BT_0569 (Putative acylhydrolase) in Bacteroides thetaiotaomicron [Q8AA96]

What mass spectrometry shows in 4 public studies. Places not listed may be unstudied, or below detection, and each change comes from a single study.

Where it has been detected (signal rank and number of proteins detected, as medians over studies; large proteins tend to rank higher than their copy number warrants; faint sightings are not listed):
• cultured cells: no. 820 of 1900 (4 studies, 620 to 1100)
• cultured cells (Bacteroides thetaiotaomicron with Agathobacter rectalis): no. 990 of 2000 (1 study)

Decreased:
• egg-white protein vs glucose as sole carbon source [Bacteroides thetaiotaomicron VPI-5482 cultures in minimal medium]: 1.8-fold (n=3)
• BT1221 (G6PDH) deletion vs wild type [whole cells of Bacteroides thetaiotaomicron VPI-5482]: 1.9-fold (n=6)